COL4A1 (Collagen alpha-1(IV) chain), Homo sapiens (entries 1 to 281 of 562)

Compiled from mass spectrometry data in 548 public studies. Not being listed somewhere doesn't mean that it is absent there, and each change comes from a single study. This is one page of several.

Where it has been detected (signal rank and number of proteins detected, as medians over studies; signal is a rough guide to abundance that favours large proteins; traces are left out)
* lens capsule [no. 10 of 680 (2 studies, 3 to 16)]
* anterior lens capsule [no. 34 of 5500 (1 study)]
* cerebral arteries [no. 22 of 430 (1 study)]
* iPSC-derived endothelial cells [no. 100 of 6700 (1 study)]
* visceral adipose tissue [no. 67 of 2300 (1 study)]
* fibroblastic foci [no. 81 of 2700 (1 study)]
* decidua [no. 76 of 1900 (1 study)]
* thoracic aorta [no. 160 of 6800 (1 study)]
* coronary artery [no. 60 of 880 (1 study)]
* breast lobules [no. 68 of 900 (1 study)]
* glomerulus [no. 98 of 1600 (6 studies, 19 to 120)]
* meninges [no. 140 of 3100 (1 study)]
* lung fibroblasts on scaffold [no. 51 of 390 (1 study)]
* right atrial appendage [no. 160 of 3900 (1 study)]
* mammary gland [no. 80 of 950 (1 study)]
* carotid atherosclerotic plaque [no. 180 of 4400 (1 study)]
* kidney tubules [no. 200 of 5000 (1 study)]
* femoral artery [no. 170 of 3600 (1 study)]
* glomeruli [no. 84 of 790 (5 studies, 8 to 170)]
* cardiac organoids [no. 180 of 3400 (1 study)]
* testis [no. 140 of 2000 (1 study)]
* intracranial artery [no. 66 of 420 (1 study)]
* alveoli [no. 130 of 1400 (1 study)]
* sural nerve [no. 110 of 920 (1 study)]
* olfactory mucosa [no. 210 of 3300 (1 study)]
* kidney tubulointerstitium [no. 310 of 6800 (1 study)]
* heart [no. 200 of 2800 (5 studies, 55 to 720)]
* brain capillary [no. 76 of 390 (1 study)]
* kidney cortex [no. 270 of 4600 (2 studies, 190 to 350)]
* blood outgrowth endothelial cells [no. 370 of 8300 (1 study)]
* trigeminal ganglion [no. 200 of 2300 (1 study)]
* synovial membrane [no. 370 of 7000 (1 study)]
* endothelial colony forming cells [no. 410 of 8300 (1 study)]
* subcutaneous adipose tissue [no. 280 of 3900 (3 studies, 56 to 390)]
* interventricular septum [no. 340 of 5400 (1 study)]
* exocrine pancreas [no. 400 of 6700 (1 study)]
* mitral valve [no. 140 of 780 (1 study)]
* cultured adipocytes [no. 410 of 6000 (1 study)]
* type 2 skeletal muscle fibers [no. 230 of 1900 (1 study)]
* gastric tumor stroma [no. 210 of 1500 (1 study)]
* appendix [no. 240 of 2000 (1 study)]
* aortic smooth muscle cells [no. 410 of 5300 (1 study)]
* palmar fascia [no. 73 of 160 (1 study)]
* dermis [no. 240 of 1800 (2 studies, 220 to 270)]
* arterial media [no. 160 of 670 (1 study)]
* iris [no. 320 of 2800 (1 study)]
* transplanted colon organoids [no. 420 of 4700 (1 study)]
* proximal tubular epithelial cells [no. 480 of 6400 (1 study)]
* alveolar type 2 epithelial cells [no. 310 of 2600 (1 study)]
* craniopharyngioma [no. 370 of 3600 (1 study)]
* pancreatic neuroendocrine neoplasm [no. 530 of 7000 (1 study)]
* chorionic villi [no. 260 of 1500 (1 study)]
* ovarian carcinoma [no. 440 of 4400 (1 study)]
* thyroid gland [no. 440 of 4100 (2 studies, 83 to 790)]
* lung adenocarcinoma [no. 480 of 4800 (2 studies, 320 to 630)]
* skull bone marrow [no. 460 of 4300 (1 study)]
* kidney perfusate [no. 130 of 310 (1 study)]
* lentoid bodies [no. 680 of 8700 (1 study)]
* epiretinal membrane [no. 250 of 1200 (1 study)]
* cardiac microtissue [no. 430 of 3300 (1 study)]
* colorectal cancer organoid cells [no. 520 of 4700 (2 studies, 330 to 710)]
* urinary bladder [no. 430 of 3100 (2 studies, 380 to 480)]
* myocardium [no. 410 of 2800 (1 study)]
* cardiac endothelial cells [no. 720 of 8400 (1 study)]
* liver endothelial cells [no. 740 of 8400 (1 study)]
* adrenal gland [no. 650 of 6300 (3 studies, 26 to 670)]
* retina [no. 540 of 4100 (2 studies, 84 to 1000)]
* peripheral nerve [no. 180 of 450 (1 study)]
* paraganglioma [no. 510 of 3500 (1 study)]
* melanoma [no. 750 of 7300 (3 studies, 490 to 4500)]
* nasal mucosa [no. 260 of 860 (1 study)]
* carotid artery [no. 320 of 1300 (2 studies, 200 to 430)]
* lung [no. 460 of 2600 (9 studies, middle half 220 to 2100)]
* lens [no. 270 of 880 (2 studies, 37 to 500)]
* epithelium overlying fibroblastic foci [no. 460 of 2500 (1 study)]
* inner limiting membrane [no. 240 of 670 (1 study)]
* liver sinusoidal endothelial cells [no. 760 of 6800 (1 study)]
* muscle-tendon tissue [no. 510 of 3000 (1 study)]
* skeletal muscle fibers [no. 400 of 1900 (6 studies, 250 to 670)]
* induced hepatocytes [no. 710 of 5900 (1 study)]
* type 1 skeletal muscle fibers [no. 410 of 1900 (1 study)]
* kidney [no. 520 of 3000 (9 studies, middle half 300 to 1200)]
* tubulointerstitium [no. 360 of 1300 (1 study)]
* breast [no. 510 of 2600 (5 studies, 110 to 550)]
* umbilical artery [no. 230 of 500 (1 study)]
* vestibular schwannoma [no. 240 of 530 (1 study)]
* enteroids [no. 850 of 6300 (1 study)]
* hepatic stellate cells [no. 860 of 6400 (1 study)]
* esophagus [no. 840 of 5800 (3 studies, 820 to 3200)]
* pancreatic tumor [no. 960 of 7600 (3 studies, 350 to 2700)]
* prostate cancer organoids [no. 930 of 7100 (1 study)]
* aortic valve [no. 690 of 3800 (1 study)]
* kidney organoids [no. 690 of 3800 (2 studies, 420 to 970)]
* PEO1 cells [no. 920 of 6300 (1 study)]
* head and neck squamous cell carcinoma tumor [no. 1100 of 9200 (1 study)]
* midbrain organoids [no. 940 of 6300 (1 study)]
* tumor [no. 950 of 6200 (1 study)]
* placental villi [no. 690 of 3200 (1 study)]
* left ventricle myocardium [no. 650 of 2800 (1 study)]
* breast tumor [no. 720 of 3200 (3 studies, 500 to 4500)]
* exocrine pancreas parenchyma [no. 630 of 2500 (1 study)]
* lung endothelial cells [no. 1200 of 8500 (1 study)]
* lung tumor [no. 850 of 4100 (4 studies, 710 to 2600)]
* Purkinje cells [no. 770 of 3400 (1 study)]
* ovarian tumor [no. 1200 of 7300 (3 studies, 650 to 2700)]
* placenta [no. 610 of 2000 (2 studies, 240 to 970)]
* skeletal muscle [no. 640 of 2200 (15 studies, middle half 460 to 970)]
* skull [no. 910 of 4200 (2 studies, 48 to 1800)]
* ileum [no. 840 of 3500 (1 study)]
* colon [no. 940 of 4400 (7 studies, 170 to 2900)]
* outer annulus fibrosus [no. 560 of 1500 (1 study)]
* sonicate fluid [no. 760 of 2700 (1 study)]
* placental villi (Homo sapiens with Zika virus) [no. 830 of 3200 (1 study)]
* olfactory bulb [no. 810 of 3000 (2 studies, 630 to 990)]
* brain parenchyma [no. 350 of 570 (1 study)]
* lymph node [no. 670 of 2000 (1 study)]
* glioblastoma [no. 1200 of 6400 (3 studies, 900 to 3100)]
* ascending colon [no. 720 of 2300 (1 study)]
* hESC-derived organoids [no. 1300 of 7200 (1 study)]
* substantia nigra [no. 1100 of 5000 (2 studies, 780 to 1400)]
* metastatic tumor [no. 710 of 2100 (1 study)]
* perirhinal cortex [no. 1100 of 4900 (1 study)]
* thyroid [no. 710 of 1900 (3 studies, 500 to 1000)]
* CA1 region of hippocampus [no. 1200 of 5300 (1 study)]
* left ventricle [no. 1200 of 5600 (4 studies, 300 to 2000)]
* adrenal medulla [no. 800 of 2400 (1 study)]
* kidney tubular epithelial cells [no. 1600 of 9200 (1 study)]
* patient-derived tumoroids [no. 1300 of 6600 (1 study)]
* high-grade glioma [no. 980 of 3500 (2 studies, 390 to 1600)]
* colorectal adenoma [no. 1200 of 5200 (2 studies, 950 to 1500)]
* tonsil [no. 1200 of 5000 (1 study)]
* oral squamous cell carcinoma [no. 1200 of 4600 (1 study)]
* entorhinal cortex [no. 1200 of 4800 (1 study)]
* skin [no. 1100 of 3400 (10 studies, middle half 420 to 1100)]
* RCC4 cells [no. 1500 of 6300 (1 study)]
* HUVEC [no. 1600 of 7500 (4 studies, 1100 to 5300)]
* medulloblastoma [no. 1600 of 7700 (2 studies, 1000 to 2200)]
* colorectal tumor [no. 1300 of 5100 (4 studies, 480 to 2100)]
* H226 cells [no. 1000 of 3100 (1 study)]
* uterosacral ligament [no. 550 of 870 (1 study)]
* brain endothelial cells [no. 1700 of 8500 (1 study)]
* vertebral bone marrow [no. 520 of 760 (1 study)]
* cerebral cortex [no. 1300 of 4600 (4 studies, 680 to 2100)]
* aortic endothelial cells [no. 1800 of 8600 (1 study)]
* retinal pigment epithelium [no. 1600 of 7100 (1 study)]
* IMR-90 cells [no. 1700 of 7500 (1 study)]
* thrombus [no. 930 of 2300 (1 study)]
* aqueous humor [no. 650 of 1100 (3 studies, 380 to 740)]
* seminal vesicle [no. 840 of 1800 (1 study)]
* kidney endothelial cells [no. 1800 of 8500 (1 study)]
* myoblasts [no. 1100 of 3400 (1 study)]
* pancreas [no. 1200 of 3600 (6 studies, 710 to 2800)]
* cardiac fibroblasts [no. 1100 of 3200 (2 studies, 1000 to 1200)]
* coronary artery endothelial cells [no. 1300 of 3900 (4 studies, 980 to 2300)]
* coronary artery smooth muscle cells [no. 1300 of 3800 (1 study)]
* cerebrospinal fluid [no. 720 of 1200 (5 studies, 700 to 980)]
* hippocampus [no. 1300 of 4200 (3 studies, 780 to 1800)]
* bile duct [no. 1100 of 2800 (2 studies, 97 to 2100)]
* lung airway cells [no. 810 of 1500 (1 study)]
* differentiated neural progenitor cells [no. 1600 of 5900 (1 study)]
* granulosa cells [no. 1300 of 4000 (4 studies, 620 to 2000)]
* dentate gyrus [no. 1500 of 4900 (1 study)]
* gastric tumor tissue immune cells [no. 870 of 1600 (1 study)]
* brainstem organoids [no. 1200 of 3000 (1 study)]
* astrocytes (Homo sapiens with Human immunodeficiency virus 1 with Severe acute respiratory syndrome coronavirus 2) [no. 1600 of 5600 (1 study)]
* pancreatic islets [no. 1700 of 5800 (2 studies, 390 to 3000)]
* occipital artery [no. 1400 of 4200 (1 study)]
* cerebral organoids [no. 1800 of 6800 (4 studies, 1200 to 4100)]
* hTERT-BJ-5ta fibroblasts [no. 1100 of 2300 (1 study)]
* brain [no. 1400 of 3900 (2 studies, 650 to 2100)]
* astrocytes (Homo sapiens with Severe acute respiratory syndrome coronavirus 2) [no. 1700 of 5600 (1 study)]
* small airway [no. 1200 of 2600 (1 study)]
* myoblasts (Homo sapiens with Zika virus) [no. 1300 of 3300 (1 study)]
* bone marrow mesenchymal stromal cells [no. 1800 of 5800 (1 study)]
* 3D bone model [no. 1300 of 3300 (1 study)]
* rectal cancer [no. 1500 of 4000 (1 study)]
* OVCAR-3 cells [no. 2000 of 7300 (1 study)]
* MRC-5 cells [no. 1400 of 3600 (2 studies, 140 to 2700)]
* motor cortex [no. 1300 of 3000 (1 study)]
* HLE-B3 cells [no. 1600 of 4600 (1 study)]
* temporal artery [no. 1500 of 4200 (1 study)]
* MO3.13 cells [no. 1300 of 3100 (1 study)]
* KGN cells [no. 1600 of 4600 (2 studies, 1200 to 2100)]
* honeycomb cyst airway [no. 1400 of 3500 (1 study)]
* choroid plexus organoids [no. 1900 of 6300 (1 study)]
* frontal lobe [no. 1300 of 3000 (1 study)]
* mesenchymal stem cells [no. 2000 of 6800 (3 studies, 1100 to 2600)]
* prostate [no. 1300 of 2500 (4 studies, 340 to 1500)]
* Huh7 cells (Homo sapiens with Severe acute respiratory syndrome coronavirus 2) [no. 1600 of 4200 (1 study)]
* astrocytes [no. 1700 of 4800 (2 studies, 1700 to 1800)]
* left atrium [no. 1800 of 5300 (1 study)]
* medulloblastoma tumor [no. 2300 of 8300 (1 study)]
* pancreatic stroma [no. 1100 of 2000 (1 study)]
* hippocampal graft (Homo sapiens with Mus musculus) [no. 2200 of 7600 (1 study)]
* liver [no. 1800 of 4800 (15 studies, middle half 1500 to 2200)]
* cerebellum [no. 1600 of 3700 (3 studies, 770 to 2300)]
* lung microvascular endothelial cells [no. 1700 of 4600 (1 study)]
* urine [no. 1200 of 2200 (3 studies, 1100 to 1300)]
* iPSC-derived cardioids [no. 1700 of 4600 (1 study)]
* iPSC-derived cardiomyocytes [no. 2000 of 6200 (5 studies, 390 to 2800)]
* intestinal epithelial cell monolayers [no. 1900 of 5500 (1 study)]
* amniotic fluid cells [no. 1400 of 2700 (1 study)]
* metastatic pancreatic ductal adenocarcinoma tumor [no. 2200 of 7000 (1 study)]
* adipocytes [no. 1600 of 3700 (2 studies, 1400 to 1900)]
* OV231 cells [no. 2300 of 7200 (1 study)]
* Burkitt lymphoma tumor [no. 1900 of 4900 (1 study)]
* soleus muscle [no. 1900 of 4700 (2 studies, 1600 to 2100)]
* colon mucosa [no. 1600 of 3100 (2 studies, 1500 to 1700)]
* bone marrow mesenchymal progenitor cells [no. 1600 of 3500 (1 study)]
* SK-MEL-239 cells [no. 1900 of 4700 (1 study)]
* HFF-1 cells (Homo sapiens with Monkeypox virus) [no. 1600 of 3000 (1 study)]
* prefrontal cortex [no. 2000 of 5000 (2 studies, 590 to 3400)]
* endothelial cells [no. 1900 of 4300 (1 study)]
* internal thoracic artery endothelial cells [no. 1600 of 3000 (1 study)]
* pelvis [no. 2100 of 5400 (1 study)]
* premotor cortex [no. 1800 of 3700 (1 study)]
* ARPE-19 cells [no. 2400 of 6600 (2 studies, 2100 to 2600)]
* iPSC-derived astrocytes [no. 2400 of 6800 (3 studies, 1500 to 2600)]
* iPSC-derived neurons [no. 2500 of 7400 (2 studies, 820 to 4200)]
* monocyte-derived macrophages [no. 2000 of 4500 (2 studies, 1200 to 2800)]
* intestine [no. 1500 of 2600 (1 study)]
* umbilical vein endothelial cells [no. 1700 of 3500 (4 studies, 540 to 3500)]
* iPSC-derived astrocytes (Homo sapiens with JC polyomavirus) [no. 2700 of 7600 (1 study)]
* cancer-associated fibroblasts [no. 2500 of 6400 (1 study)]
* U2OS cells [no. 2300 of 5400 (6 studies, 960 to 4700)]
* heart left ventricle [no. 2100 of 4300 (4 studies, 370 to 3000)]
* white matter [no. 2000 of 3600 (3 studies, 1000 to 2100)]
* MRC-5 cells (Homo sapiens with Simian adenovirus Y25 with Severe acute respiratory syndrome coronavirus 2) [no. 2500 of 5900 (1 study)]
* RD cells (Homo sapiens with Enterovirus A71) [no. 1700 of 2600 (1 study)]
* spleen [no. 1900 of 3200 (1 study)]
* HT-1080 cells [no. 3100 of 8500 (2 studies, 2300 to 3900)]
* LPS141 cells [no. 2800 of 6600 (1 study)]
* osteosarcoma cells [no. 2900 of 7100 (1 study)]
* brown adipocytes [no. 1900 of 3100 (1 study)]
* right atrium [no. 2500 of 5200 (2 studies, 1600 to 3400)]
* adipose-derived stem cells [no. 1900 of 3100 (1 study)]
* iPSC-derived retinal pigment epithelium [no. 3000 of 7600 (1 study)]
* temporal cortex [no. 2600 of 5300 (1 study)]
* frontal cortex [no. 2500 of 5100 (2 studies, 1700 to 3300)]
* RH36 cells [no. 2300 of 4300 (1 study)]
* SGBS preadipocytes [no. 1800 of 2600 (1 study)]
* cytotrophoblast progenitor cells [no. 1900 of 2900 (1 study)]
* placenta barrier model [no. 3100 of 7000 (1 study)]
* pericytes (Homo sapiens with Severe acute respiratory syndrome coronavirus 2) [no. 2900 of 6500 (1 study)]
* vertebra [no. 2800 of 5700 (1 study)]
* HFFF2 cells [no. 3000 of 6700 (1 study)]
* Hs 578T cells [no. 2800 of 5800 (1 study)]
* myotubes [no. 2300 of 3700 (2 studies, 1600 to 3000)]
* vertebra bone marrow [no. 2800 of 5400 (1 study)]
* middle temporal gyrus [no. 2200 of 3200 (1 study)]
* colon organoids [no. 2900 of 5400 (2 studies, 1200 to 4500)]
* SK-N-BE(2) cells [no. 3000 of 6000 (1 study)]
* intestinal organoid monolayers (Homo sapiens with microbial community) [no. 3100 of 6300 (1 study)]
* dermal fibroblasts [no. 3300 of 7200 (2 studies, 3300 to 3400)]
* fibroblasts [no. 3400 of 7300 (3 studies, 2800 to 5100)]
* pericytes (Homo sapiens with Human immunodeficiency virus 1 with Severe acute respiratory syndrome coronavirus 2) [no. 3200 of 6500 (1 study)]
* brain microvascular endothelial cells [no. 2900 of 5100 (4 studies, 2200 to 4000)]
* low-grade serous ovarian carcinoma cell lines [no. 3000 of 5500 (1 study)]
* HPNE cells [no. 2800 of 4900 (1 study)]
* CuFi-5 cells [no. 2500 of 3700 (1 study)]
* MD55A3 cells [no. 3600 of 7700 (1 study)]
* KYSE-270 cells [no. 3700 of 8300 (1 study)]
* induced pluripotent stem cells [no. 3700 of 8000 (5 studies, 1400 to 6500)]
* Ewing sarcoma xenograft tumors (Homo sapiens with Mus musculus) [no. 3100 of 5600 (1 study)]
* embryoid bodies [no. 4000 of 9000 (1 study)]
* pelvis bone marrow [no. 3100 of 5500 (1 study)]
* BT-549 cells [no. 3100 of 5200 (2 studies, 2000 to 4100)]
* H4 cells [no. 3100 of 5100 (1 study)]
* mesangial cells [no. 3600 of 6800 (1 study)]
* iPSC-derived midbrain progenitor cells [no. 3600 of 6700 (1 study)]
* stem cell-derived cardiomyocyte aggregates [no. 2800 of 4000 (1 study)]
* A375 cells [no. 4000 of 8000 (5 studies, 2100 to 4900)]
* HFFF2 cells (Homo sapiens with Human betaherpesvirus 5) [no. 3700 of 6800 (1 study)]
* SKOV3-IP1 cells [no. 3600 of 6300 (1 study)]
* colon goblet cells [no. 3700 of 6800 (1 study)]
* pericytes [no. 3700 of 6500 (1 study)]
* foreskin fibroblasts [no. 4300 of 9000 (1 study)]
* pleura [no. 3400 of 5500 (1 study)]
* fibroblasts (Homo sapiens with Human betaherpesvirus 5) [no. 3800 of 6900 (1 study)]
* IGROV1 cells [no. 3300 of 5200 (1 study)]
* iPSC-derived cardiac cells [no. 3800 of 6800 (1 study)]